Title: Secreted proteome of BCaPMT10 human prostate cancer cells in conditioned medium (1 to 529 of 6350)

Medium conditioned for 48 hours by BCaPMT10 human prostate cancer cells under DMSO vehicle was cleared of cells and debris. The proteins were then acetone-precipitated and digested for label-free proteomics. Conditioned medium captures proteins that are actively secreted or shed, together with material released from cells that die or break open.

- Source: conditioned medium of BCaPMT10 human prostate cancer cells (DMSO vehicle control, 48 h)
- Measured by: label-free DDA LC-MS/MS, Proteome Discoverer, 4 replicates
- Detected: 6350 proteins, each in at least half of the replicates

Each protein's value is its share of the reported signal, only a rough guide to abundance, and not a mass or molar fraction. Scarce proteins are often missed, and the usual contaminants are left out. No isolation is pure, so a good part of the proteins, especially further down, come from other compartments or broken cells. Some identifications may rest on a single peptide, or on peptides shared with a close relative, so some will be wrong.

Rank,Symbol,Protein name,Abundance (ppm)
1,ACTG1,"Actin, cytoplasmic 2",23000
2,PCSK9,Proprotein convertase subtilisin/kexin type 9,14000
3,GAPDH,Glyceraldehyde-3-phosphate dehydrogenase,14000
4,HSPA5,Endoplasmic reticulum chaperone BiP,12000
5,PKM,Pyruvate kinase PKM,9600
6,H4C1,Histone H4,9000
7,ENO1,Alpha-enolase,8300
8,THBS1,Thrombospondin-1,8200
9,ANXA2,Annexin A2,8200
10,TGFBI,Transforming growth factor-beta-induced protein ig-h3,8100
11,H2BC21,Histone H2B type 2-E,7800
12,HSPA8,Heat shock cognate 71 kDa protein,7700
13,KRT8,"Keratin, type II cytoskeletal 8",7400
14,EEF1A1,Elongation factor 1-alpha 1,7300
15,EEF1A1P5,Putative elongation factor 1-alpha-like 3,7300
16,HSP90AA1,Heat shock protein HSP 90-alpha,6600
17,CFL1,Cofilin-1,6600
18,HLA-A,"HLA class I histocompatibility antigen, A alpha chain",6500
19,HYOU1,Hypoxia up-regulated protein 1,6500
20,B2M,Beta-2-microglobulin,6400
21,PLEC,Plectin,6400
22,EFEMP1,EGF-containing fibulin-like extracellular matrix protein 1,6200
23,ANXA2P2,Putative annexin A2-like protein,6100
24,FN1,Fibronectin,6000
25,HSP90B1,Endoplasmin,5900
26,ALDOA,Fructose-bisphosphate aldolase A,5400
27,H3-3A,Histone H3.3,5200
28,ALCAM,CD166 antigen,5000
29,TUBB4B,Tubulin beta-4B chain,4900
30,PPIB,Peptidyl-prolyl cis-trans isomerase B,4900
31,TIMP1,Metalloproteinase inhibitor 1,4800
32,TPI1,Triosephosphate isomerase,4800
33,SERPINE1,Plasminogen activator inhibitor 1,4600
34,PDIA3,Protein disulfide-isomerase A3,4400
35,AGRN,Agrin,4400
36,LGALS3BP,Galectin-3-binding protein,4400
37,H3-5,Histone H3.3C,4100
38,H2AX,Histone H2AX,4000
39,FLNA,Filamin-A,3900
40,SLC3A2,Amino acid transporter heavy chain SLC3A2,3900
41,GCN1,Stalled ribosome sensor GCN1,3800
42,PGK1,Phosphoglycerate kinase 1,3800
43,NPM1,Nucleophosmin,3700
44,LAMC2,Laminin subunit gamma-2,3700
45,PGM2,Phosphopentomutase,3700
46,MIA3,Transport and Golgi organization protein 1 homolog,3600
47,KRT18,"Keratin, type I cytoskeletal 18",3600
48,HIC2,Hypermethylated in cancer 2 protein,3400
49,FSCN1,Fascin,3400
50,LDHA,L-lactate dehydrogenase A chain,3300
51,P4HB,Protein disulfide-isomerase,3300
52,POTEKP,Putative beta-actin-like protein 3,3300
53,EEF2,Elongation factor 2,3200
54,SET,Protein SET,3100
55,PHB1,Prohibitin 1,3100
56,YWHAE,14-3-3 protein epsilon,3000
57,HSP90AB1,Heat shock protein HSP 90-beta,3000
58,CSE1L,Exportin-2,3000
59,PRDX1,Peroxiredoxin-1,3000
60,TUBA1C,Tubulin alpha-1C chain,3000
61,H2AC11,Histone H2A type 1,2900
62,H2AC20,Histone H2A type 2-C,2900
63,HSPA9,"Stress-70 protein, mitochondrial",2900
64,QSOX1,Sulfhydryl oxidase 1,2900
65,HSPA1B,Heat shock 70 kDa protein 1B,2900
66,HNRNPA2B1,Heterogeneous nuclear ribonucleoproteins A2/B1,2700
67,TINAGL1,Tubulointerstitial nephritis antigen-like,2700
68,FST,Follistatin,2700
69,PPIA,Peptidyl-prolyl cis-trans isomerase A,2700
70,IGFBP6,Insulin-like growth factor-binding protein 6,2600
71,LMNA,Prelamin-A/C,2600
72,APP,Amyloid-beta precursor protein,2500
73,MKRN2OS,MKRN2 opposite strand protein,2500
74,NID2,Nidogen-2,2500
75,HSPD1,"60 kDa heat shock protein, mitochondrial",2400
76,FASN,Fatty acid synthase,2400
77,APOE,Apolipoprotein E,2400
78,MSN,Moesin,2400
79,EZR,Ezrin,2400
80,NCL,Nucleolin,2300
81,MYH9,Myosin-9,2300
82,IGFBP7,Insulin-like growth factor-binding protein 7,2300
83,GSTP1,Glutathione S-transferase P,2300
84,CD44,CD44 antigen,2200
85,SFN,14-3-3 protein sigma,2100
86,ACTN4,Alpha-actinin-4,2100
87,LDHB,L-lactate dehydrogenase B chain,2100
88,YWHAZ,14-3-3 protein zeta/delta,2100
89,CCN1,CCN family member 1,2100
90,LAMC1,Laminin subunit gamma-1,2000
91,ATP1A1,Sodium/potassium-transporting ATPase subunit alpha-1,2000
92,CLSTN1,Calsyntenin-1,2000
93,PXDN,Peroxidasin homolog,2000
94,LAMB3,Laminin subunit beta-3,2000
95,LETM1,Mitochondrial proton/calcium exchanger protein,2000
96,FLNB,Filamin-B,1900
97,RPS3A,Small ribosomal subunit protein eS1,1900
98,H1-2,Histone H1.2,1900
99,TXN,Thioredoxin,1900
100,CALR,Calreticulin,1900
101,ANXA1,Annexin A1,1900
102,PTGFRN,Prostaglandin F2 receptor negative regulator,1900
103,ACTBL2,Beta-actin-like protein 2,1900
104,MMP7,Matrilysin,1800
105,USP28,Ubiquitin carboxyl-terminal hydrolase 28,1800
106,CST3,Cystatin-C,1800
107,CLU,Clusterin,1800
108,PLOD2,"Procollagen-lysine,2-oxoglutarate 5-dioxygenase 2",1800
109,PRSS23,Serine protease 23,1800
110,PYGL,"Glycogen phosphorylase, liver form",1700
111,TKT,Transketolase,1700
112,KRT7,"Keratin, type II cytoskeletal 7",1700
113,DKK1,Dickkopf-related protein 1,1600
114,HSP90AA2P,Heat shock protein HSP 90-alpha A2,1600
115,ITGB4,Integrin beta-4,1600
116,NPC2,NPC intracellular cholesterol transporter 2,1500
117,ACTC1,"Actin, alpha cardiac muscle 1",1500
118,KRT19,"Keratin, type I cytoskeletal 19",1500
119,MTHFD1,"C-1-tetrahydrofolate synthase, cytoplasmic",1500
120,NCBP1,Nuclear cap-binding protein subunit 1,1500
121,LMNB2,Lamin-B2,1500
122,NME2,Nucleoside diphosphate kinase B,1400
123,HNRNPA1,Heterogeneous nuclear ribonucleoprotein A1,1400
124,PLAU,Urokinase-type plasminogen activator,1400
125,S100A11,Protein S100-A11,1400
126,LAMA3,Laminin subunit alpha-3,1400
127,CANX,Calnexin,1400
128,PDIA4,Protein disulfide-isomerase A4,1400
129,ACLY,ATP-citrate synthase,1400
130,FBN2,Fibrillin-2,1400
131,TAGLN2,Transgelin-2,1400
132,MET,Hepatocyte growth factor receptor,1400
133,CTSH,Pro-cathepsin H,1400
134,FBLN1,Fibulin-1,1400
135,S100A2,Protein S100-A2,1300
136,DPYSL5,Dihydropyrimidinase-related protein 5,1300
137,LAMA5,Laminin subunit alpha-5,1300
138,ACTG2,"Actin, gamma-enteric smooth muscle",1300
139,MCAM,Cell surface glycoprotein MUC18,1300
140,LAMB1,Laminin subunit beta-1,1300
141,SLC25A5,ADP/ATP translocase 2,1300
142,GPI,Glucose-6-phosphate isomerase,1300
143,UBA1,Ubiquitin-like modifier-activating enzyme 1,1300
144,GPC1,Glypican-1,1300
145,RBM28,RNA-binding protein 28,1300
146,EEF1G,Elongation factor 1-gamma,1300
147,CDK1,Cyclin-dependent kinase 1,1300
148,PRKDC,DNA-dependent protein kinase catalytic subunit,1300
149,PGAM1,Phosphoglycerate mutase 1,1200
150,NECTIN1,Nectin-1,1200
151,HNRNPU,Heterogeneous nuclear ribonucleoprotein U,1200
152,PFN1,Profilin-1,1200
153,CLTC,Clathrin heavy chain 1,1200
154,HNRNPK,Heterogeneous nuclear ribonucleoprotein K,1200
155,MDH2,"Malate dehydrogenase, mitochondrial",1200
156,TACSTD2,Tumor-associated calcium signal transducer 2,1200
157,PABPC1,Polyadenylate-binding protein 1,1200
158,SACM1L,Phosphatidylinositol-3-phosphatase SAC1,1200
159,AHNAK,Neuroblast differentiation-associated protein AHNAK,1200
160,IGFBP3,Insulin-like growth factor-binding protein 3,1200
161,MMP2,72 kDa type IV collagenase,1100
162,EIF4A1,Eukaryotic initiation factor 4A-I,1100
163,HSP90B2P,Putative endoplasmin-like protein,1100
164,IL22RA1,Interleukin-22 receptor subunit alpha-1,1100
165,RPL3,Large ribosomal subunit protein uL3,1100
166,HNRNPC,Heterogeneous nuclear ribonucleoproteins C1/C2,1100
167,SPINT1,Kunitz-type protease inhibitor 1,1100
168,NID1,Nidogen-1,1100
169,HADHB,"Trifunctional enzyme subunit beta, mitochondrial",1100
170,HSP90AA5P,Putative heat shock protein HSP 90-alpha A5,1100
171,DNAJB11,DnaJ homolog subfamily B member 11,1100
172,VCL,Vinculin,1100
173,CALM3,Calmodulin-3,1100
174,MDK,Midkine,1100
175,HSPE1,"10 kDa heat shock protein, mitochondrial",1100
176,VCP,Transitional endoplasmic reticulum ATPase,1000
177,GOT2,"Aspartate aminotransferase, mitochondrial",1000
178,PTX3,Pentraxin-related protein PTX3,990
179,CDH1,Cadherin-1,990
180,PSAP,Prosaposin,990
181,GAPDHS,"Glyceraldehyde-3-phosphate dehydrogenase, testis-specific",970
182,COL12A1,Collagen alpha-1(XII) chain,970
183,FABP5,Fatty acid-binding protein 5,970
184,HNRNPM,Heterogeneous nuclear ribonucleoprotein M,960
185,RPN1,Dolichyl-diphosphooligosaccharide--protein glycosyltransferase subunit 1,960
186,ZNF18,Zinc finger protein 18,940
187,STC2,Stanniocalcin-2,940
188,USP40,Ubiquitin carboxyl-terminal hydrolase 40,930
189,NONO,Non-POU domain-containing octamer-binding protein,920
190,ARCN1,Coatomer subunit delta,920
191,CTNNA1,Catenin alpha-1,910
192,RPS4X,"Small ribosomal subunit protein eS4, X isoform",910
193,PPIAL4A,Peptidyl-prolyl cis-trans isomerase A-like 4A,910
194,PLTP,Phospholipid transfer protein,910
195,COTL1,Coactosin-like protein,900
196,LSR,Lipolysis-stimulated lipoprotein receptor,900
197,RPS3,Small ribosomal subunit protein uS3,890
198,PRKCSH,Glucosidase 2 subunit beta,890
199,DAG1,Dystroglycan 1,890
200,EEF1D,Elongation factor 1-delta,880
201,RPL4,Large ribosomal subunit protein uL4,880
202,G6PD,Glucose-6-phosphate 1-dehydrogenase,880
203,GANAB,Neutral alpha-glucosidase AB,880
204,NUP205,Nuclear pore complex protein Nup205,870
205,MRPL43,Large ribosomal subunit protein mL43,870
206,PDIA6,Protein disulfide-isomerase A6,870
207,RPS2,Small ribosomal subunit protein uS5,870
208,Q96M66,Putative uncharacterized protein FLJ32790,860
209,HSPA4,Heat shock 70 kDa protein 4,860
210,MYOF,Myoferlin,860
211,NUCB1,Nucleobindin-1,820
212,FGFBP1,Fibroblast growth factor-binding protein 1,810
213,APLP2,Amyloid beta precursor like protein 2,810
214,CCT8,T-complex protein 1 subunit theta,790
215,SDC4,Syndecan-4,790
216,TPM4,Tropomyosin alpha-4 chain,790
217,SORL1,Sortilin-related receptor,790
218,PLS3,Plastin-3,790
219,ATP5F1A,"ATP synthase F(1) complex subunit alpha, mitochondrial",790
220,HEXB,Beta-hexosaminidase subunit beta,790
221,HMGB1,High mobility group protein B1,780
222,ATP1A3,Sodium/potassium-transporting ATPase subunit alpha-3,770
223,GGH,Gamma-glutamyl hydrolase,770
224,MYO1B,Unconventional myosin-Ib,770
225,ADAM9,Disintegrin and metalloproteinase domain-containing protein 9,770
226,RACK1,Small ribosomal subunit protein RACK1,770
227,ANXA5,Annexin A5,760
228,AHCY,Adenosylhomocysteinase,760
229,CCT2,T-complex protein 1 subunit beta,760
230,RPS25,Small ribosomal subunit protein eS25,760
231,SPOCK1,Testican-1,760
232,YWHAB,14-3-3 protein beta/alpha,760
233,IQGAP1,Ras GTPase-activating-like protein IQGAP1,760
234,SERPINH1,Serpin H1,750
235,HNRNPA1L2,Heterogeneous nuclear ribonucleoprotein A1-like 2,750
236,STIP1,Stress-induced-phosphoprotein 1,750
237,CPA4,Carboxypeptidase A4,740
238,SERPINE2,Glia-derived nexin,740
239,SPTAN1,"Spectrin alpha chain, non-erythrocytic 1",730
240,CCT5,T-complex protein 1 subunit epsilon,730
241,EIF5A,Eukaryotic translation initiation factor 5A-1,720
242,TALDO1,Transaldolase,720
243,RPL12,Large ribosomal subunit protein uL11,720
244,RPS27A,Ubiquitin-ribosomal protein eS31 fusion protein,700
245,PA2G4,Proliferation-associated protein 2G4,700
246,AARS1,"Alanine--tRNA ligase, cytoplasmic",700
247,SYNCRIP,Heterogeneous nuclear ribonucleoprotein Q,700
248,ACTN1,Alpha-actinin-1,700
249,IGFBP4,Insulin-like growth factor-binding protein 4,700
250,TRIM29,Tripartite motif-containing protein 29,700
251,KTN1,Kinectin,690
252,GGCT,Gamma-glutamylcyclotransferase,690
253,SPTBN1,"Spectrin beta chain, non-erythrocytic 1",690
254,RPL7A,Large ribosomal subunit protein eL8,690
255,FAT2,Protocadherin Fat 2,690
256,EPCAM,Epithelial cell adhesion molecule,680
257,EIF4G1,Eukaryotic translation initiation factor 4 gamma 1,680
258,H1-6,Histone H1t,680
259,HSP90AB2P,Putative heat shock protein HSP 90-beta 2,680
260,RPL5,Large ribosomal subunit protein uL18,670
261,LSM7,U6 snRNA-associated Sm-like protein LSm7,670
262,PRDX6,Peroxiredoxin-6,670
263,TCP1,T-complex protein 1 subunit alpha,670
264,H2BC18,Histone H2B type 2-F,660
265,ATP2A2,Sarcoplasmic/endoplasmic reticulum calcium ATPase 2,660
266,PLP2,Proteolipid protein 2,660
267,CCT4,T-complex protein 1 subunit delta,650
268,PCNA,Proliferating cell nuclear antigen,650
269,HNRNPD,Heterogeneous nuclear ribonucleoprotein D0,650
270,YWHAQ,14-3-3 protein theta,650
271,RPL8,Large ribosomal subunit protein uL2,640
272,TIAL1,Nucleolysin TIAR,640
273,RAN,GTP-binding nuclear protein Ran,640
274,JUP,Junction plakoglobin,640
275,RPLP2,Large ribosomal subunit protein P2,630
276,ITGA6,Integrin alpha-6,630
277,VDAC1,Non-selective voltage-gated ion channel VDAC1,630
278,EGFR,Epidermal growth factor receptor,620
279,MATN1,Matrilin-1,620
280,RPS18,Small ribosomal subunit protein uS13,620
281,ITGB1,Integrin beta-1,620
282,CORO1C,Coronin-1C,620
283,RAB1B,Ras-related protein Rab-1B,620
284,CTNND1,Catenin delta-1,610
285,MYL6,Myosin light polypeptide 6,610
286,ADAR,Double-stranded RNA-specific adenosine deaminase,610
287,EIF3A,Eukaryotic translation initiation factor 3 subunit A,600
288,PARP1,Poly [ADP-ribose] polymerase 1,600
289,SERPINB2,Plasminogen activator inhibitor 2,590
290,RPL6,Large ribosomal subunit protein eL6,590
291,ISY1,Pre-mRNA-splicing factor ISY1 homolog,590
292,ATP5F1B,"ATP synthase F(1) complex subunit beta, mitochondrial",590
293,GNB2,Guanine nucleotide-binding protein G(I)/G(S)/G(T) subunit beta-2,590
294,ATP5PB,"ATP synthase peripheral stalk subunit b, mitochondrial",590
295,HLA-C,"HLA class I histocompatibility antigen, C alpha chain",590
296,SND1,Staphylococcal nuclease domain-containing protein 1,590
297,SFPQ,"Splicing factor, proline- and glutamine-rich",590
298,UBC,Polyubiquitin-C,590
299,OAF,Out at first protein homolog,590
300,CCT3,T-complex protein 1 subunit gamma,590
301,F3,Tissue factor,580
302,DDX39B,Spliceosome RNA helicase DDX39B,580
303,DHX9,ATP-dependent RNA helicase A,580
304,BSG,Basigin,580
305,H1-5,Histone H1.5,570
306,RPL13,Large ribosomal subunit protein eL13,570
307,XPO1,Exportin-1,570
308,ADAM10,Disintegrin and metalloproteinase domain-containing protein 10,570
309,MRPS2,Small ribosomal subunit protein uS2m,570
310,PARK7,Parkinson disease protein 7,570
311,KLK5,Kallikrein-5,560
312,SRPX2,Sushi repeat-containing protein SRPX2,560
313,HNRNPH1,Heterogeneous nuclear ribonucleoprotein H,560
314,RPS11,Small ribosomal subunit protein uS17,550
315,KSR2,Kinase suppressor of Ras 2,550
316,CTSD,Cathepsin D,550
317,DARS1,"Aspartate--tRNA ligase, cytoplasmic",550
318,NPEPPS,Puromycin-sensitive aminopeptidase,550
319,RPS12,Small ribosomal subunit protein eS12,550
320,TAF2,Transcription initiation factor TFIID subunit 2,550
321,BASP1,Brain acid soluble protein 1,550
322,HSPA7,Putative heat shock 70 kDa protein 7,550
323,GART,Trifunctional purine biosynthetic protein adenosine-3,550
324,TUBB,Tubulin beta chain,550
325,PDCD6IP,Programmed cell death 6-interacting protein,540
326,SEMA4B,Semaphorin-4B,540
327,CLIC1,Chloride intracellular channel protein 1,540
328,SHMT2,"Serine hydroxymethyltransferase, mitochondrial",540
329,RPL10A,Large ribosomal subunit protein uL1,540
330,EIF5A2,Eukaryotic translation initiation factor 5A-2,540
331,CCT7,T-complex protein 1 subunit eta,530
332,RAB7A,Ras-related protein Rab-7a,530
333,RPL28,Large ribosomal subunit protein eL28,530
334,DIAPH1,Protein diaphanous homolog 1,530
335,CTSZ,Cathepsin Z,530
336,RPS7,Small ribosomal subunit protein eS7,530
337,TBC1D16,TBC1 domain family member 16,530
338,RPS16,Small ribosomal subunit protein uS9,520
339,CTSC,Dipeptidyl peptidase 1,520
340,ILF3,Interleukin enhancer-binding factor 3,520
341,GAA,Lysosomal alpha-glucosidase,510
342,XRCC6,X-ray repair cross-complementing protein 6,510
343,HNRNPUL2,Heterogeneous nuclear ribonucleoprotein U-like protein 2,510
344,EFTUD2,116 kDa U5 small nuclear ribonucleoprotein component,510
345,RPS5,Small ribosomal subunit protein uS7,510
346,FSTL1,Follistatin-related protein 1,510
347,RPS8,Small ribosomal subunit protein eS8,510
348,PTBP1,Polypyrimidine tract-binding protein 1,510
349,MAPRE1,Microtubule-associated protein RP/EB family member 1,500
350,TUFM,"Elongation factor Tu, mitochondrial",500
351,COL4A2,Collagen alpha-2(IV) chain,500
352,KPNB1,Importin subunit beta-1,500
353,MDH1,"Malate dehydrogenase, cytoplasmic",500
354,RPSA,Small ribosomal subunit protein uS2,500
355,RPL15,Large ribosomal subunit protein eL15,500
356,RPS19,Small ribosomal subunit protein eS19,490
357,CCT6A,T-complex protein 1 subunit zeta,480
358,BBS9,Protein PTHB1,480
359,SLC7A5,Large neutral amino acids transporter small subunit 1,480
360,CTTN,Src substrate cortactin,480
361,RPL7,Large ribosomal subunit protein uL30,480
362,MIF,Macrophage migration inhibitory factor,480
363,F11R,Junctional adhesion molecule A,480
364,CHORDC1,Cysteine and histidine-rich domain-containing protein 1,480
365,PPIAL4D,Peptidyl-prolyl cis-trans isomerase A-like 4D,480
366,CD9,CD9 antigen,480
367,SERPINB5,Serpin B5,480
368,PHGDH,D-3-phosphoglycerate dehydrogenase,480
369,RPS9,Small ribosomal subunit protein uS4,480
370,NUMA1,Nuclear mitotic apparatus protein 1,470
371,PPA1,Inorganic pyrophosphatase,470
372,RPLP0,Large ribosomal subunit protein uL10,470
373,LGALS1,Galectin-1,460
374,PTGES3,Prostaglandin E synthase 3,460
375,IMPDH2,Inosine-5'-monophosphate dehydrogenase 2,460
376,THBS2,Thrombospondin-2,460
377,HNRNPL,Heterogeneous nuclear ribonucleoprotein L,460
378,EEF1B2,Elongation factor 1-beta,460
379,PSMC1,26S proteasome regulatory subunit 4,460
380,ALDH1A3,Retinaldehyde dehydrogenase 3,460
381,TSPYL6,Testis-specific Y-encoded-like protein 6,460
382,S100A6,Protein S100-A6,460
383,HSPH1,Heat shock protein 105 kDa,460
384,LAMA4,Laminin subunit alpha-4,460
385,HNRNPCL3,Heterogeneous nuclear ribonucleoprotein C-like 3,460
386,RPS13,Small ribosomal subunit protein uS15,450
387,MLC1,Membrane protein MLC1,450
388,TFRC,Transferrin receptor protein 1,450
389,DDX5,Probable ATP-dependent RNA helicase DDX5,450
390,TPR,Nucleoprotein TPR,450
391,GOLGA5,Golgin subfamily A member 5,450
392,BANF1,Barrier-to-autointegration factor,450
393,RPL18A,Large ribosomal subunit protein eL20,450
394,TPT1,Translationally-controlled tumor protein,450
395,KLK10,Kallikrein-10,440
396,PGM1,Phosphoglucomutase-1,440
397,XRCC5,X-ray repair cross-complementing protein 5,440
398,DSP,Desmoplakin,440
399,PROCR,Endothelial protein C receptor,440
400,FKBP10,Peptidyl-prolyl cis-trans isomerase FKBP10,440
401,LRPPRC,"Leucine-rich PPR motif-containing protein, mitochondrial",440
402,WDR1,WD repeat-containing protein 1,440
403,PGAM4,Probable phosphoglycerate mutase 4,440
404,MATR3,Matrin-3,430
405,PCBP1,Poly(rC)-binding protein 1,430
406,RPL10,Large ribosomal subunit protein uL16,430
407,SRRM2,Serine/arginine repetitive matrix protein 2,430
408,RPL11,Large ribosomal subunit protein uL5,430
409,CD109,CD109 antigen,430
410,RPS6,Small ribosomal subunit protein eS6,430
411,SERBP1,SERPINE1 mRNA-binding protein 1,430
412,PSMA1,Proteasome subunit alpha type-1,430
413,WARS1,"Tryptophan--tRNA ligase, cytoplasmic",430
414,SDF4,45 kDa calcium-binding protein,430
415,COPB2,Coatomer subunit beta',430
416,STXBP2,Syntaxin-binding protein 2,420
417,PDHA1,"Pyruvate dehydrogenase E1 component subunit alpha, somatic form, mitochondrial",420
418,AKR1B1,Aldo-keto reductase family 1 member B1,420
419,TARS1,"Threonine--tRNA ligase 1, cytoplasmic",420
420,LGMN,Legumain,420
421,EIF3B,Eukaryotic translation initiation factor 3 subunit B,420
422,RPL30,Large ribosomal subunit protein eL30,420
423,AIMP1,Aminoacyl tRNA synthase complex-interacting multifunctional protein 1,420
424,CDH3,Cadherin-3,410
425,SRSF1,Serine/arginine-rich splicing factor 1,410
426,LOXL2,Lysyl oxidase homolog 2,410
427,COPA,Coatomer subunit alpha,410
428,OR1F2P,Putative olfactory receptor 1F2,410
429,TMSB10,Thymosin beta-10,410
430,ZC3H18,Zinc finger CCCH domain-containing protein 18,410
431,H1-0,Histone H1.0,410
432,RPL27,Large ribosomal subunit protein eL27,410
433,CAP1,Adenylyl cyclase-associated protein 1,400
434,ADGRG6,Adhesion G-protein coupled receptor G6,400
435,BCAP31,B-cell receptor-associated protein 31,400
436,EIF5AL1,Eukaryotic translation initiation factor 5A-1-like,400
437,HMGA1,High mobility group protein HMG-I/HMG-Y,400
438,PHB2,Prohibitin-2,400
439,RAP1A,Ras-related protein Rap-1A,400
440,GALNT2,Polypeptide N-acetylgalactosaminyltransferase 2,400
441,ACTN3,Alpha-actinin-3,400
442,RAB1C,Putative Ras-related protein Rab-1C,400
443,TLN1,Talin-1,400
444,RPL18,Large ribosomal subunit protein eL18,400
445,NIN,Ninein,400
446,PDLIM1,PDZ and LIM domain protein 1,400
447,SMARCC2,SWI/SNF complex subunit SMARCC2,390
448,RPL35A,Large ribosomal subunit protein eL33,390
449,COPB1,Coatomer subunit beta,390
450,TUBA1B,Tubulin alpha-1B chain,390
451,GNAI3,Guanine nucleotide-binding protein G(i) subunit alpha-3,390
452,KIF23,Kinesin-like protein KIF23,390
453,GLA,Alpha-galactosidase A,390
454,DYNC1H1,Cytoplasmic dynein 1 heavy chain 1,390
455,RAC1,Ras-related C3 botulinum toxin substrate 1,390
456,SERPINB6,Serpin B6,390
457,MYL12B,Myosin regulatory light chain 12B,390
458,EIF2S1,Eukaryotic translation initiation factor 2 subunit 1,390
459,SPARC,SPARC,380
460,TNFRSF12A,Tumor necrosis factor receptor superfamily member 12A,380
461,RPL24,Large ribosomal subunit protein eL24,380
462,INA,Alpha-internexin,380
463,SEPTIN9,Septin-9,380
464,FKBP4,Peptidyl-prolyl cis-trans isomerase FKBP4,380
465,DSG2,Desmoglein-2,380
466,SF3A1,Splicing factor 3A subunit 1,380
467,LMAN2,Vesicular integral-membrane protein VIP36,380
468,PRCP,Lysosomal Pro-X carboxypeptidase,380
469,RPLP0P6,Putative ribosomal protein uL10-like,380
470,RPL17,Large ribosomal subunit protein uL22,380
471,CKAP4,Cytoskeleton-associated protein 4,380
472,RPL14,Large ribosomal subunit protein eL14,380
473,PSMD2,26S proteasome non-ATPase regulatory subunit 2,380
474,ATAD2,ATPase family AAA domain-containing protein 2,380
475,CD59,CD59 glycoprotein,370
476,TIMP2,Metalloproteinase inhibitor 2,370
477,ARHGDIA,Rho GDP-dissociation inhibitor 1,370
478,GSN,Gelsolin,370
479,ITGA2,Integrin alpha-2,370
480,RFPL1,Ret finger protein-like 1,370
481,VDAC2,Non-selective voltage-gated ion channel VDAC2,370
482,GSS,Glutathione synthetase,360
483,TRIM4,E3 ubiquitin-protein ligase TRIM4,360
484,SNRNP200,U5 small nuclear ribonucleoprotein 200 kDa helicase,360
485,RPL32,Large ribosomal subunit protein eL32,360
486,RBMX,"RNA-binding motif protein, X chromosome",360
487,PRDX5,"Peroxiredoxin-5, mitochondrial",360
488,EPRS1,Bifunctional glutamate/proline--tRNA ligase,360
489,RPL19,Large ribosomal subunit protein eL19,360
490,HPRT1,Hypoxanthine-guanine phosphoribosyltransferase,360
491,MMP1,Interstitial collagenase,360
492,PSMA6,Proteasome subunit alpha type-6,360
493,CALU,Calumenin,360
494,ATIC,Bifunctional purine biosynthesis protein ATIC,360
495,RPL34,Large ribosomal subunit protein eL34,360
496,ATP1B3,Sodium/potassium-transporting ATPase subunit beta-3,350
497,ALDOB,Fructose-bisphosphate aldolase B,350
498,DHX15,ATP-dependent RNA helicase DHX15,350
499,GDI2,Rab GDP dissociation inhibitor beta,350
500,RNH1,Ribonuclease inhibitor,350
501,JAG1,Protein jagged-1,350
502,PPFIBP1,Liprin-beta-1,350
503,EIF2S2,Eukaryotic translation initiation factor 2 subunit 2,350
504,LMNB1,Lamin-B1,340
505,RPL23,Large ribosomal subunit protein uL14,340
506,TBCA,Tubulin-specific chaperone A,340
507,MT2A,Metallothionein-2,340
508,GNL3,Guanine nucleotide-binding protein-like 3,340
509,MT1G,Metallothionein-1G,340
510,SSRP1,FACT complex subunit SSRP1,340
511,RPS26,Small ribosomal subunit protein eS26,340
512,RRP12,RRP12-like protein,340
513,STMN1,Stathmin,340
514,SF3B1,Splicing factor 3B subunit 1,340
515,SETSIP,Protein SETSIP,330
516,KARS1,Lysine--tRNA ligase,330
517,ATP12A,Potassium-transporting ATPase alpha chain 2,330
518,HNRNPA3,Heterogeneous nuclear ribonucleoprotein A3,330
519,ANP32A,Acidic leucine-rich nuclear phosphoprotein 32 family member A,330
520,CAD,Multifunctional protein CAD,330
521,PPP2R1A,Serine/threonine-protein phosphatase 2A 65 kDa regulatory subunit A alpha isoform,330
522,PRPF8,Pre-mRNA-processing-splicing factor 8,330
523,YWHAG,14-3-3 protein gamma,330
524,TXNDC5,Thioredoxin domain-containing protein 5,320
525,DDX21,Nucleolar RNA helicase 2,320
526,SRP72,Signal recognition particle subunit SRP72,320
527,RPL26,Large ribosomal subunit protein uL24,320
528,HEXA,Beta-hexosaminidase subunit alpha,310
529,PRPS1,Ribose-phosphate pyrophosphokinase 1,310

Classic secreted and matrix proteins rank high, including PCSK9, thrombospondin-1, TGFBI, fibronectin, EFEMP1, TIMP1, SERPINE1 and agrin. Shed HLA-A with beta-2-microglobulin and ALCAM also rank high. Abundant cytoplasmic and nuclear proteins such as actin, GAPDH, glycolytic enzymes and histones are also prominent, which likely reflects release from dying or lysed cells rather than secretion.